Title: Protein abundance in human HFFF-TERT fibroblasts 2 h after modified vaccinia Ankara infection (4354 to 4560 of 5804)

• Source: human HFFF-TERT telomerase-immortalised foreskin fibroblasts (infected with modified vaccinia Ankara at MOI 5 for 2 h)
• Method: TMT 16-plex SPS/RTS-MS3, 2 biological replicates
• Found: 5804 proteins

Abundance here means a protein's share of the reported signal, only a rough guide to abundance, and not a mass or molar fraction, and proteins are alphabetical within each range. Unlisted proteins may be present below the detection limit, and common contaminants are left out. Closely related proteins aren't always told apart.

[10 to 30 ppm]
• ACTN2 Alpha-actinin-2
• AFTPH Aftiphilin
• AKAP10 A-kinase anchor protein 10, mitochondrial
• AKT1S1 Proline-rich AKT1 substrate 1
• ANKRD27 Ankyrin repeat domain-containing protein 27
• ANKZF1 tRNA endonuclease ANKZF1
• ARIH2 E3 ubiquitin-protein ligase ARIH2
• ASAP2 Arf-GAP with SH3 domain, ANK repeat and PH domain-containing protein 2
• ASF1A Histone chaperone ASF1A
• ATP7A Copper-transporting ATPase 1
• ATR Serine/threonine-protein kinase ATR
• AVEN Cell death regulator Aven
• BDH2 Dehydrogenase/reductase SDR family member 6
• BIN1 Myc box-dependent-interacting protein 1
• BUB1B Mitotic checkpoint serine/threonine-protein kinase BUB1 beta
• C1R Complement C1r subcomponent
• C2orf49 Ashwin
• CACNA2D1 Voltage-dependent calcium channel subunit alpha-2/delta-1
• CCNK Cyclin-K
• CDYL Chromodomain Y-like protein
• CEMIP2 Cell surface hyaluronidase CEMIP2
• CENPI Centromere protein I
• CHMP6 Charged multivesicular body protein 6
• CHRAC1 Chromatin accessibility complex protein 1
• CIAO2B Cytosolic iron-sulfur assembly component 2B
• CINP Cyclin-dependent kinase 2-interacting protein
• CMTR2 Cap-specific mRNA (nucleoside-2'-O-)-methyltransferase 2
• COMMD5 COMM domain-containing protein 5
• CPQ Carboxypeptidase Q
• CWC22 Pre-mRNA-splicing factor CWC22 homolog
• DAPK1 Death-associated protein kinase 1
• DNAJC19 Mitochondrial import inner membrane translocase subunit TIM14
• DR1 Protein Dr1
• DVL2 Segment polarity protein dishevelled homolog DVL-2
• DVL3 Segment polarity protein dishevelled homolog DVL-3
• DYNC2H1 Cytoplasmic dynein 2 heavy chain 1
• EAPP E2F-associated phosphoprotein
• EFHD1 EF-hand domain-containing protein D1
• EHHADH Peroxisomal bifunctional enzyme
• EIF1AD Probable RNA-binding protein EIF1AD
• EIPR1 EARP and GARP complex-interacting protein 1
• EP300 Histone acetyltransferase p300
• ERCC6 DNA excision repair protein ERCC-6
• EURL Protein EURL homolog
• EVI5 Ecotropic viral integration site 5 protein homolog
• EXOSC3 Exosome complex component RRP40
• EXOSC6 Exosome complex component MTR3
• EXTL3 Exostosin-like 3
• FAM111A Serine protease FAM111A
• FAM91A1 Protein FAM91A1
• FBXO9 F-box only protein 9
• FHIP1B FHF complex subunit HOOK-interacting protein 1B
• FHIP2B FHF complex subunit HOOK-interacting protein 2B
• FMNL1 Formin-like protein 1
• FNBP4 Formin-binding protein 4
• FRMD8 FERM domain-containing protein 8
• FTSJ1 tRNA (cytidine(32)/guanosine(34)-2'-O)-methyltransferase
• FUCA2 Plasma alpha-L-fucosidase
• FUT8 Alpha-(1,6)-fucosyltransferase
• FYTTD1 UAP56-interacting factor
• GATAD2A Transcriptional repressor p66-alpha
• GCSH Glycine cleavage system H protein, mitochondrial
• GET4 Golgi to ER traffic protein 4 homolog
• GGPS1 Geranylgeranyl pyrophosphate synthase
• GNAI3 Guanine nucleotide-binding protein G(i) subunit alpha-3
• GOLPH3L Golgi phosphoprotein 3-like
• GORAB RAB6-interacting golgin
• GORASP1 Golgi reassembly-stacking protein 1
• GPALPP1 GPALPP motifs-containing protein 1
• GUK1 Guanylate kinase
• H3-3A Histone H3.3
• HAUS4 HAUS augmin-like complex subunit 4
• HCCS Holocytochrome c-type synthase
• HECTD3 E3 ubiquitin-protein ligase HECTD3
• HIRIP3 HIRA-interacting protein 3
• HMCES Abasic site processing protein HMCES
• HSPA1L Heat shock 70 kDa protein 1-like
• HYI Putative hydroxypyruvate isomerase
• IFT56 Intraflagellar transport protein 56
• IFT88 Intraflagellar transport protein 88 homolog
• IGF1R Insulin-like growth factor 1 receptor
• IMP4 U3 small nucleolar ribonucleoprotein protein IMP4
• INPP1 Inositol polyphosphate 1-phosphatase
• INTS7 Integrator complex subunit 7
• IPO11 Importin-11
• IREB2 Iron-responsive element-binding protein 2
• JUNB Transcription factor JunB
• KAT7 Histone acetyltransferase KAT7
• KGD4 Alpha-ketoglutarate dehydrogenase component 4
• KHDC4 KH homology domain-containing protein 4
• KIF3A Kinesin-like protein KIF3A
• LARP4 La-related protein 4
• LRRC20 Leucine-rich repeat-containing protein 20
• LSM1 U6 snRNA-associated Sm-like protein LSm1
• LTO1 Protein LTO1 homolog
• LTV1 Protein LTV1 homolog
• MACO1 Macoilin
• MACROD1 ADP-ribose glycohydrolase MACROD1
• MAK16 Protein MAK16 homolog
• MAN1A2 Mannosyl-oligosaccharide 1,2-alpha-mannosidase IB
• MAP3K4 Mitogen-activated protein kinase kinase kinase 4
• MEAF6 Chromatin modification-related protein MEAF6
• MED24 Mediator of RNA polymerase II transcription subunit 24
• MED27 Mediator of RNA polymerase II transcription subunit 27
• MED29 Mediator of RNA polymerase II transcription subunit 29
• MED6 Mediator of RNA polymerase II transcription subunit 6
• METTL26 Methyltransferase-like 26
• MICU2 Calcium uptake protein 2, mitochondrial
• MIF4GD MIF4G domain-containing protein
• MIS18BP1 Mis18-binding protein 1
• MPC2 Mitochondrial pyruvate carrier 2
• MRPL22 Large ribosomal subunit protein uL22m
• MRPL30 Large ribosomal subunit protein uL30m
• MRPL38 Large ribosomal subunit protein mL38
• MRPL40 Large ribosomal subunit protein mL40
• MRPL41 Large ribosomal subunit protein mL41
• MRPS12 Small ribosomal subunit protein uS12m
• MRPS26 Small ribosomal subunit protein mS26
• MTA3 Metastasis-associated protein MTA3
• MTARC2 Mitochondrial amidoxime reducing component 2
• NAPB Beta-soluble NSF attachment protein
• NDUFAB1 Acyl carrier protein, mitochondrial
• NIPSNAP2 Protein NipSnap homolog 2
• NOB1 RNA-binding protein NOB1
• NOL3 Nucleolar protein 3
• NOL7 U3 small nucleolar RNA-associated protein NOL7
• NOM1 Nucleolar MIF4G domain-containing protein 1
• NSMAF Protein FAN
• NT5C3B 7-methylguanosine phosphate-specific 5'-nucleotidase
• NUDT2 Bis(5'-nucleosyl)-tetraphosphatase [asymmetrical]
• OSBPL2 Oxysterol-binding protein-related protein 2
• PAAF1 Proteasomal ATPase-associated factor 1
• PAN3 PAN2-PAN3 deadenylation complex subunit PAN3
• PAXBP1 PAX3- and PAX7-binding protein 1
• PCCA Propionyl-CoA carboxylase alpha chain, mitochondrial
• PHYH Phytanoyl-CoA dioxygenase, peroxisomal
• PIGG GPI ethanolamine phosphate transferase 2, catalytic subunit
• PITHD1 PITH domain-containing protein 1
• PKIG cAMP-dependent protein kinase inhibitor gamma
• PLAU Urokinase-type plasminogen activator
• PLK1 Serine/threonine-protein kinase PLK1
• PNPO Pyridoxine-5'-phosphate oxidase
• POGLUT2 Protein O-glucosyltransferase 2
• PPP1R14B Protein phosphatase 1 regulatory subunit 14B
• PPP1R21 Protein phosphatase 1 regulatory subunit 21
• PPP1R8 Nuclear inhibitor of protein phosphatase 1
• PTAR1 Protein prenyltransferase alpha subunit repeat-containing protein 1
• PYCR3 Pyrroline-5-carboxylate reductase 3
• R3HDM1 R3H domain-containing protein 1
• RAB22A Ras-related protein Rab-22A
• RASA4 Ras GTPase-activating protein 4
• RBBP5 Retinoblastoma-binding protein 5
• RBM5 RNA-binding protein 5
• REEP3 Receptor expression-enhancing protein 3
• RHOT1 Mitochondrial Rho GTPase 1
• RHPN2 Rhophilin-2
• RIMOC1 RAB7A-interacting MON1-CCZ1 complex subunit 1
• RING1 E3 ubiquitin-protein ligase RING1
• RLIG1 RNA ligase 1
• RNASEH2C Ribonuclease H2 subunit C
• S1PR3 Sphingosine 1-phosphate receptor 3
• SCAMP1 Secretory carrier-associated membrane protein 1
• SLC33A1 Acetyl-coenzyme A transporter 1
• SLU7 Pre-mRNA-splicing factor SLU7
• SMIM12 Small integral membrane protein 12
• SMYD2 N-lysine methyltransferase SMYD2
• SNRNP27 U4/U6.U5 small nuclear ribonucleoprotein 27 kDa protein
• SP110 Sp110 nuclear body protein
• SPAST Spastin
• SPCS1 Signal peptidase complex subunit 1
• SPPL2A Signal peptide peptidase-like 2A
• SRR Serine racemase
• STON1 Stonin-1
• STRN3 Striatin-3
• SURF4 Surfeit locus protein 4
• SYNRG Synergin gamma
• TANC1 Protein TANC1
• TCIRG1 V-type proton ATPase 116 kDa subunit a 3
• TDRD3 Tudor domain-containing protein 3
• TERF1 Telomeric repeat-binding factor 1
• TES Testin
• TIMM22 Mitochondrial import inner membrane translocase subunit Tim22
• TM9SF2 Transmembrane 9 superfamily member 2
• TMEM165 Putative divalent cation/proton antiporter TMEM165
• TMEM248 Transmembrane protein 248
• TNIK TRAF2 and NCK-interacting protein kinase
• TPBG Trophoblast glycoprotein
• TRAPPC13 Trafficking protein particle complex subunit 13
• TSPAN6 Tetraspanin-6
• TSSC4 U5 small nuclear ribonucleoprotein TSSC4
• TXNL4B Thioredoxin-like protein 4B
• UBAC2 Ubiquitin-associated domain-containing protein 2
• UBE2A Ubiquitin-conjugating enzyme E2 A
• UBE2D3 Ubiquitin-conjugating enzyme E2 D3
• UBL5 Ubiquitin-like protein 5
• USE1 Vesicle transport protein USE1
• USP34 Ubiquitin carboxyl-terminal hydrolase 34
• VTI1A Vesicle transport through interaction with t-SNAREs homolog 1A
• WDR33 pre-mRNA 3' end processing protein WDR33
• WDR45 WD repeat domain phosphoinositide-interacting protein 4
• WWTR1 WW domain-containing transcription regulator protein 1
• XPNPEP3 Xaa-Pro aminopeptidase 3
• YEATS4 YEATS domain-containing protein 4
• ZEB1 Zinc finger E-box-binding homeobox 1
• ZER1 Protein zer-1 homolog
• ZMYM3 Zinc finger MYM-type protein 3
• ZNF618 Zinc finger protein 618